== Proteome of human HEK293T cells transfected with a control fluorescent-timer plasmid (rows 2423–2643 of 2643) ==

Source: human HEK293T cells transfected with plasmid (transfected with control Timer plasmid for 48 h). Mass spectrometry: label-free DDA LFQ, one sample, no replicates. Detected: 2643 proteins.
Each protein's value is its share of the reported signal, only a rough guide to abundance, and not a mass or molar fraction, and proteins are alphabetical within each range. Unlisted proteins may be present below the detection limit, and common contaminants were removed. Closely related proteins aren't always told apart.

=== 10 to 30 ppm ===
  ABCD3
  ACSF3
  ACTL6A
  AGAP3
  ARMC9
  ASDURF
  ASF1B
  BAG4
  CALCOCO2
  CASP9
  CCNT1
  CDKN2C
  CNOT10
  COG4
  CXorf38
  DDX54
  DIS3L2
  EBP
  ELP4
  EPN2
  FCHO2
  FYCO1
  GDPGP1
  GON7
  GRK2
  GRPEL2
  H1-10
  HAUS8
  HEATR6
  HECTD3
  IRF2BPL
  ITGA5
  LMNB2
  LRRC1
  MAP1S
  MARK2
  MBD3
  MED22
  MOB4
  MOCOS
  MOCS2
  MYO1B
  NDUFS2
  NEMF
  NFKB2
  NME4
  NMT2
  NOMO1/NOMO2/NOMO3
  NOP2
  NUB1
  NUMB
  OGDH
  OXSM
  PJA2
  POLR3F
  PPP1R10
  PTPN9
  RABGEF1
  RAD50
  RBX1
  RNGTT
  RPL22L1
  SARM1
  SIRT1
  SLC1A3
  SMYD3
  STT3B
  STX5
  SUMO3
  TAF9B/TAF9
  TARBP2
  THTPA
  TRMT2A
  TSEN34
  TTC9C
  TXNL4A
  USP4
  VPS36
  WASF2
  WDR33
  WDR54
  XPO4
  ZMIZ2

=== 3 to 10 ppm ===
  AAK1
  ABL2
  ADA
  ADAT3
  AGTPBP1
  AKT1
  ALKBH7
  ARHGEF12
  ARNT
  ARRB2
  ASCC2
  CAAP1
  CAMKK2
  CAPG
  CAPN7
  CCDC47
  CDC40
  CENPE
  CHDH
  CHML
  CHUK
  COG1
  CSTF2T
  DAXX
  DENND4C
  DERL1
  DHTKD1
  DIP2B
  DNM1
  DPH1
  DYM
  ECT2
  EEF2K
  ELP5
  ERBIN
  ERCC6L
  F8A1
  FAM91A1
  FARP1
  FBXL18
  FBXW11/BTRC
  FHIT
  FOCAD
  FRA10AC1
  FTSJ1
  GFPT2
  GNG7
  GOSR2
  GPC4
  GPN3
  GPSM1
  GPT2
  INPP4A
  KDM3A
  KDM5C
  LDB1
  MAP2K7
  MAP3K4
  MAX
  MICAL3
  MIF4GD
  MRPL28
  NANP
  NDUFS3
  NF2
  NFATC2IP
  NOTCH3
  NUF2
  PALM
  PARG
  PAXX
  PDLIM7
  PDS5A
  PFKFB2
  PI4KA
  PPOX
  PROCR
  PRPF18
  PRRC2B
  PTPN14
  PURB
  RAB11FIP5
  RAD1
  RBM7
  RCCD1
  RDH14
  RINT1
  RPAP2
  RPP40
  RPS6KA5
  SAMD4B
  SAPCD2
  SBNO1
  SKP2
  SLC39A10
  SMAD5/SMAD1
  STAT5B
  STAU2
  STK3
  STXBP4
  TANGO6
  TARS3
  TBC1D23
  TBC1D5
  TMED8
  TOR1A
  TRAPPC2L
  TTC28
  TTI2
  UBE2J1
  UBR2
  UPF2
  USP13
  VPS26B
  WASH6P
  WDR47
  WDR6
  XRN1
  ZC3H13
  ZC3H7B
  ZNF106

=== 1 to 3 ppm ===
  BRF1
  CMTM6
  DTL
  ESF1
  GOLGA7
  IGFBP2
  R3HDM1
  RNF185
  SH3BP1
  SYF2
  TRAPPC6B
  VPS18
  WDR41
  ZFYVE19
  ZNF579

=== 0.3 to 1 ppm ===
  DIAPH3
  PDE8A